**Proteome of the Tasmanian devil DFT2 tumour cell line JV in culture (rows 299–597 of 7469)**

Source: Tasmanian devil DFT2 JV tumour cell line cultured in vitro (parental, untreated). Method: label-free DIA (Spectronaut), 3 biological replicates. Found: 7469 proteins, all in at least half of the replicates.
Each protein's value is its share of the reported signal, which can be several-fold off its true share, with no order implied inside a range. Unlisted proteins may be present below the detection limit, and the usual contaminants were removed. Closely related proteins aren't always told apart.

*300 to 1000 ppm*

| Symbol | Description |
| --- | --- |
| A0A7N4NKZ3 | Microtubule associated protein 4 |
| A0A7N4PI92 | L1 transposable element RRM domain-containing protein |
| A0A7N4PT11 | S-adenosyl-L-homocysteine hydrolase NAD binding domain-containing protein |
| A0A7N4PT94 | Ribosomal protein L36a |
| ACAT2 | Acetyl-CoA acetyltransferase 2 |
| ACTR3 | Uncharacterized protein |
| AHCYL1 | Adenosylhomocysteinase like 1 |
| AHNAK2 | PDZ domain-containing protein |
| AKR1B1 | Aldo-keto reductase family 1 member B |
| ALDH18A1 | Delta-1-pyrroline-5-carboxylate synthase |
| ALDH7A1 | aldehyde dehydrogenase (NAD(+)) |
| ALYREF | Aly/REF export factor |
| APC | APC regulator of WNT signaling pathway |
| APEX1 | DNA-(apurinic or apyrimidinic site) endonuclease |
| ARF1 | ADP-ribosylation factor |
| ARL6IP5 | PRA1 family protein |
| ARPC2 | Arp2/3 complex 34 kDa subunit |
| ARPC3 | Actin-related protein 2/3 complex subunit 3 |
| ARPC5 | Actin-related protein 2/3 complex subunit 5 |
| ATP2A1 | Calcium-transporting ATPase |
| ATP2A2 | Calcium-transporting ATPase |
| ATP2B1 | Calcium-transporting ATPase |
| BSG | Basigin (Ok blood group) |
| BTF3L4 | Transcription factor BTF3 |
| BZW1 | W2 domain-containing protein |
| C1QBP | Complement component 1 Q subcomponent-binding protein, mitochondrial |
| CALM3 | EF-hand domain-containing protein |
| CALU | Calumenin |
| CAP1 | Adenylyl cyclase-associated protein |
| CAPN2 | Calpain 2 |
| CAPZB | F-actin-capping protein subunit beta |
| CBX3 | Chromobox 3 |
| CCT5 | T-complex protein 1 subunit epsilon |
| CDC42 | Cell division control protein 42 homolog |
| CKAP4 | Cytoskeleton associated protein 4 |
| CKMT1A | creatine kinase |
| CLIC5 | Chloride intracellular channel protein |
| CLTA | Clathrin light chain |
| CMPK1 | UMP-CMP kinase |
| CNBP | CCHC-type zinc finger nucleic acid binding protein |
| COPB2 | Coatomer subunit beta' |
| COPZ1 | Coatomer subunit zeta |
| COX4I1 | Cytochrome c oxidase subunit 4 |
| CS | Citrate synthase |
| CTNNA1 | Catenin alpha 1 |
| CTSB | Cathepsin B |
| DAD1 | Dolichyl-diphosphooligosaccharide--protein glycosyltransferase subunit DAD1 |
| DBI | ACB domain-containing protein |
| DDX1 | ATP-dependent RNA helicase |
| DEK | DEK proto-oncogene |
| DLST | Dihydrolipoyllysine-residue succinyltransferase component of 2-oxoglutarate dehydrogenase complex, mitochondrial |
| DUSP15 | Dual specificity phosphatase 15 |
| DYNC1H1 | Dynein cytoplasmic 1 heavy chain 1 |
| EDF1 | Endothelial differentiation related factor 1 |
| EFHD2 | EF-hand domain family member D2 |
| EIF3A | Eukaryotic translation initiation factor 3 subunit A |
| EIF3B | Eukaryotic translation initiation factor 3 subunit B |
| EIF3D | Eukaryotic translation initiation factor 3 subunit D |
| EIF3G | Eukaryotic translation initiation factor 3 subunit G |
| EIF4G1 | Eukaryotic translation initiation factor 4 gamma 1 |
| ELOB | Ubiquitin-like domain-containing protein |
| EWSR1 | EWS RNA binding protein 1 |
| FDPS | Farnesyl pyrophosphate synthase |
| FKBP1A | peptidylprolyl isomerase |
| FKBP2 | peptidylprolyl isomerase |
| FKBP4 | peptidylprolyl isomerase |
| FUBP1 | K Homology domain-containing protein |
| G3VRA8 | Small ribosomal subunit protein uS17 N-terminal domain-containing protein |
| GCLM | GCS light chain |
| GDI1 | Rab GDP dissociation inhibitor |
| GLO1 | Lactoylglutathione lyase |
| GNAI2 | G protein subunit alpha i2 |
| GSTK1 | Glutathione S-transferase kappa |
| HADHA | enoyl-CoA hydratase |
| HADHB | Hydroxyacyl-CoA dehydrogenase trifunctional multienzyme complex subunit beta |
| HMGN1 | High mobility group nucleosome binding domain 1 |
| HNRNPD | RRM domain-containing protein |
| HNRNPR | Heterogeneous nuclear ribonucleoprotein R |
| HSPA4 | Heat shock 70 kDa protein 4 |
| HYOU1 | Hypoxia up-regulated 1 |
| IDH1 | Isocitrate dehydrogenase |
| IDH2 | Isocitrate dehydrogenase |
| ILF3 | Interleukin enhancer binding factor 3 |
| ILVBL | 2-hydroxyacyl-CoA lyase 2 |
| IMPDH2 | Inosine-5'-monophosphate dehydrogenase |
| KHDRBS1 | KH RNA binding domain containing, signal transduction associated 1 |
| KPNB1 | Karyopherin subunit beta 1 |
| LASP1 | LIM and SH3 domain protein 1 |
| LGALS3 | Galectin |
| LIMCH1 | LIM zinc-binding domain-containing protein |
| LMAN2 | L-type lectin-like domain-containing protein |
| LOC100915796 | Uncharacterized protein |
| LOC100925390 | Small nuclear ribonucleoprotein-associated protein |
| LOC100925873 | Globin family profile domain-containing protein |
| LOC100930002 | Small nuclear ribonucleoprotein Sm D2 |
| LOC100932646 | 60S ribosomal protein L34 |
| LOC105751046 | 40S ribosomal protein S27 |
| LOC111721251 | Cytochrome c domain-containing protein |
| LOC116419324 | T-complex protein 1 subunit epsilon |
| LPCAT1 | Lysophosphatidylcholine acyltransferase 1 |
| LRP1 | LDL receptor related protein 1 |
| LRPPRC | Leucine rich pentatricopeptide repeat containing |
| MACROH2A1 | MacroH2A.1 histone |
| MATR3 | Matrin 3 |
| MCAM | Melanoma cell adhesion molecule |
| MESD | LRP chaperone MESD |
| MTHFD1 | C-1-tetrahydrofolate synthase, cytoplasmic |
| MYOF | Myoferlin |
| NACA | NAC-A/B domain-containing protein |
| NAP1L1 | Nucleosome assembly protein 1 like 1 |
| NARS1 | asparagine--tRNA ligase |
| NNT | proton-translocating NAD(P)(+) transhydrogenase |
| NPTN | Neuroplastin |
| NSF | Vesicle-fusing ATPase |
| OGT | UDP-N-acetylglucosamine--peptide N-acetylglucosaminyltransferase 110 kDa subunit |
| P4HA2 | procollagen-proline 4-dioxygenase |
| PA2G4 | Proliferation-associated 2G4 |
| PCNA | Proliferating cell nuclear antigen |
| PDAP1 | PDGFA associated protein 1 |
| PDCD6 | Programmed cell death 6 |
| PDHB | Pyruvate dehydrogenase E1 component subunit beta |
| PDLIM4 | PDZ and LIM domain 4 |
| PFKL | ATP-dependent 6-phosphofructokinase |
| PFKP | ATP-dependent 6-phosphofructokinase |
| PPA1 | inorganic diphosphatase |
| PPP1CA | Serine/threonine-protein phosphatase |
| PRDX4 | Peroxiredoxin 4 |
| PRDX5 | Peroxiredoxin-5 |
| PRMT1 | Protein arginine methyltransferase 1 |
| PSMA1 | Proteasome subunit alpha type |
| PSMA3 | Proteasome subunit alpha type |
| PSMA6 | Proteasome subunit alpha type |
| PSMA7 | Proteasome subunit alpha type |
| PSMB1 | Proteasome subunit beta |
| PSMC1 | Proteasome 26S subunit, ATPase 1 |
| PSMC5 | Proteasome 26S subunit, ATPase 5 |
| PSMD14 | Proteasome 26S subunit, non-ATPase 14 |
| PSPC1 | Paraspeckle component 1 |
| PTBP1 | Polypyrimidine tract-binding protein 1 |
| RAB11A | RAB11A, member RAS oncogene family |
| RAB11B | RAB11B, member RAS oncogene family |
| RAB1A | RAB1A, member RAS oncogene family |
| RAB5C | RAB5C, member RAS oncogene family |
| RAD23B | UV excision repair protein RAD23 |
| RBBP4 | Histone-binding protein RBBP4 N-terminal domain-containing protein |
| RND1 | peptidylprolyl isomerase |
| RPL18A | 60S ribosomal protein L18a |
| RPL21 | 60S ribosomal protein L21 |
| RPL23A | Large ribosomal subunit protein uL23 N-terminal domain-containing protein |
| RPL5 | Ribosomal protein L5 |
| RPS21 | 40S ribosomal protein S21 |
| RPS23 | Small ribosomal subunit protein uS12 |
| RPS29 | Small ribosomal subunit protein uS14 |
| RPS6 | 40S ribosomal protein S6 |
| RRBP1 | Ribosome receptor lysine/proline rich domain-containing protein |
| RTN4 | Reticulon |
| SARS1 | serine--tRNA ligase |
| SEPTIN11 | Septin |
| SEPTIN2 | Septin |
| SEPTIN9 | Septin 9 |
| SERBP1 | SERPINE1 mRNA binding protein 1 |
| SLC25A1 | Solute carrier family 25 member 1 |
| SLC25A11 | Solute carrier family 25 member 11 |
| SLC3A2 | Solute carrier family 3 member 2 |
| SNX3 | Sorting nexin-3 |
| SPTAN1 | Spectrin alpha, non-erythrocytic 1 |
| SPTBN1 | Spectrin beta chain |
| SRSF2 | RRM domain-containing protein |
| SRSF6 | RRM domain-containing protein |
| SSR1 | Translocon-associated protein subunit alpha |
| ST13 | STI1 domain-containing protein |
| TALDO1 | Transaldolase |
| TARS1 | threonine--tRNA ligase |
| THY1 | Thy-1 cell surface antigen |
| TKT | Transketolase signature 1 domain-containing protein |
| TKTL1 | Transketolase signature 1 domain-containing protein |
| TLR9 | TIR domain-containing protein |
| TMPO | Thymopoietin |
| TOP1 | DNA topoisomerase I |
| TPM1 | Tropomyosin 1 |
| TRIM28 | Tripartite motif containing 28 |
| TUFM | Elongation factor Tu |
| TXNDC5 | protein disulfide-isomerase |
| TXNL1 | Thioredoxin like 1 |
| U2AF1 | U2 small nuclear RNA auxiliary factor 1 |
| UBE2V1 | Ubiquitin conjugating enzyme E2 V1 |
| UCKL1 | Uridine-cytidine kinase |
| USP42 | Ubiquitin specific peptidase 42 |
| YARS1 | Tyrosine--tRNA ligase |
| YBX1 | Y-box binding protein 1 |
| YWHAB | Tyrosine 3-monooxygenase/tryptophan 5-monooxygenase activation protein beta |
| YWHAH | Tyrosine 3-monooxygenase/tryptophan 5-monooxygenase activation protein eta |

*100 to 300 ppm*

| Gene | Protein |
| --- | --- |
| A0A7N4PF86 | 14-3-3 domain-containing protein |
| A0A7N4V1U1 | Apolipoprotein D |
| A2M | Alpha-2-macroglobulin |
| ACLY | ATP-citrate synthase |
| ACTR1B | Actin related protein 1B |
| ACTR2 | Actin related protein 2 |
| ADAM10 | ADAM metallopeptidase domain 10 |
| ALDH1A3 | Aldehyde dehydrogenase |
| AP2M1 | AP-2 complex subunit mu |
| ARCN1 | Coatomer subunit delta |
| ARL3 | ADP ribosylation factor like GTPase 3 |
| ARL8A | ADP ribosylation factor like GTPase 8A |
| ARPC1B | Actin-related protein 2/3 complex subunit |
| ASAH1 | ceramidase |
| ATIC | Bifunctional purine biosynthesis protein ATIC |
| ATP5PD | ATP synthase subunit d, mitochondrial |
| ATP6V1A | H(+)-transporting two-sector ATPase |
| BCAP31 | B-cell receptor-associated protein |
| BUB3 | BUB3 mitotic checkpoint protein |
| CAND1 | Cullin associated and neddylation dissociated 1 |
| CCDC90B | Coiled-coil domain containing 90B |
| CD63 | Tetraspanin |
| COPB1 | Coatomer subunit beta |
| CSTB | Cystatin B |
| CTPS1 | CTP synthase |
| CYB5A | Cytochrome b5 type A |
| DBN1 | Drebrin 1 |
| DDX39A | RNA helicase |
| DYNC1LI2 | Dynein light intermediate chain |
| ECI1 | Enoyl-CoA delta isomerase 1 |
| EIF2S2 | Eukaryotic translation initiation factor 2 subunit beta |
| EIF3E | Eukaryotic translation initiation factor 3 subunit E |
| EIF3F | Eukaryotic translation initiation factor 3 subunit F |
| EIF3L | Eukaryotic translation initiation factor 3 subunit L |
| EIF4B | Eukaryotic translation initiation factor 4B |
| EIF6 | Eukaryotic translation initiation factor 6 |
| EPRS1 | Glutamyl-tRNA synthetase |
| ERP44 | Endoplasmic reticulum protein 44 |
| FAM120A | Family with sequence similarity 120A |
| FBL | Fibrillarin |
| FKBP9 | peptidylprolyl isomerase |
| FLNB | Filamin B |
| G3BP2 | G3BP stress granule assembly factor 2 |
| GMPR | GMP reductase |
| GMPS | GMP synthase (glutamine-hydrolyzing) |
| HDAC1 | Histone deacetylase 1 |
| HDGF | Heparin binding growth factor |
| HMGB3 | High mobility group box 3 |
| HNRNPL | Heterogeneous nuclear ribonucleoprotein L |
| HSPA4L | Heat shock protein family A (Hsp70) member 4 like |
| IARS1 | isoleucine--tRNA ligase |
| IPO5 | Importin 5 |
| LOC100920101 | Acidic leucine-rich nuclear phosphoprotein 32 family member |
| LOC100920165 | Cytochrome b-c1 complex subunit Rieske, mitochondrial |
| LOC100923960 | Complement C4 gamma chain |
| LOC100924697 | RAB2A, member RAS oncogene family |
| LOC100924919 | 40S ribosomal protein S4 |
| LOC100935369 | Ubiquinol-cytochrome c reductase core protein 2 |
| MAPRE1 | Microtubule associated protein RP/EB family member 1 |
| MAT2A | S-adenosylmethionine synthase |
| MMP14 | Matrix metalloproteinase-14 |
| MYBBP1A | MYB binding protein 1a |
| NDRG1 | N-myc downstream regulated 1 |
| NQO1 | NAD(P)H quinone dehydrogenase 1 |
| OSTC | Oligosaccharyltransferase complex subunit |
| P4HA1 | procollagen-proline 4-dioxygenase |
| PAFAH1B2 | SGNH hydrolase-type esterase domain-containing protein |
| PAICS | Phosphoribosylaminoimidazole carboxylase |
| PEA15 | Astrocytic phosphoprotein PEA-15 |
| PGM1 | phosphoglucomutase (alpha-D-glucose-1,6-bisphosphate-dependent) |
| PHAF1 | Phagosome assembly factor 1 |
| PSMA2 | Proteasome subunit alpha type |
| PSMA8 | Proteasome subunit alpha type |
| PSMC2 | Proteasome 26S subunit, ATPase 2 |
| PSMC6 | Proteasome 26S subunit, ATPase 6 |
| PSMD3 | Proteasome 26S subunit, non-ATPase 3 |
| RAB18 | Ras-related protein Rab-18 |
| RAB6A | RAB6A, member RAS oncogene family |
| RALA | RAS like proto-oncogene A |
| RAN | GTP-binding nuclear protein Ran |
| RANBP1 | RAN binding protein 1 |
| RBM14 | RNA binding motif protein 14 |
| RCC2 | Regulator of chromosome condensation 2 |
| RCN1 | Reticulocalbin 1 |
| RTCB | RNA-splicing ligase RtcB homolog |
| RTN3 | Reticulon |
| SCARB2 | Scavenger receptor class B member 2 |
| SDHA | Succinate dehydrogenase [ubiquinone] flavoprotein subunit, mitochondrial |
| SEC61A1 | SEC61 translocon subunit alpha 1 |
| SND1 | Staphylococcal nuclease domain-containing protein |
| SNRNP70 | U1 small nuclear ribonucleoprotein 70 kDa |
| SNRPA1 | Small nuclear ribonucleoprotein polypeptide A' |
| SPCS3 | Signal peptidase complex subunit 3 |
| SSRP1 | FACT complex subunit SSRP1 |
| STT3A | dolichyl-diphosphooligosaccharide--protein glycotransferase |
| STT3B | dolichyl-diphosphooligosaccharide--protein glycotransferase |
| TBCA | Tubulin-specific chaperone A |
| THOP1 | Peptidase M3A/M3B catalytic domain-containing protein |
| TIMM44 | RRM domain-containing protein |
| TLN2 | Talin 2 |
| TMEM43 | Transmembrane protein 43 |
| TXNDC12 | Thioredoxin domain-containing protein 12 |
| UBAP2L | Ubiquitin associated protein 2 like |
| UBE2I | UBC core domain-containing protein |
| UGDH | UDP-glucose 6-dehydrogenase |
| USP5 | Ubiquitin carboxyl-terminal hydrolase |
| VARS1 | Valine--tRNA ligase |